SAOUHSC_02908 (Probable ketoamine kinase SAOUHSC_02908), Staphylococcus aureus

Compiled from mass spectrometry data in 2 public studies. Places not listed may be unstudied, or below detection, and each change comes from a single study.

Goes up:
- A549 cell infection environment vs TSB medium [ciprofloxacin-resistant Staphylococcus aureus (strain NCTC 8325 background)]: 3.4× (n=3)
- A549 cell infection environment vs TSB medium [ciprofloxacin-sensitive Staphylococcus aureus (strain NCTC 8325 background)]: 1.6× (n=3)

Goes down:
- monensin-resistant mutant 2 vs susceptible parent strain [Staphylococcus aureus USA300 JE2 strains grown in Mueller-Hinton broth]: 4× (n=2)
- monensin-resistant mutant 4 vs susceptible parent strain [Staphylococcus aureus USA300 JE2 strains grown in Mueller-Hinton broth]: 4.4× (n=2)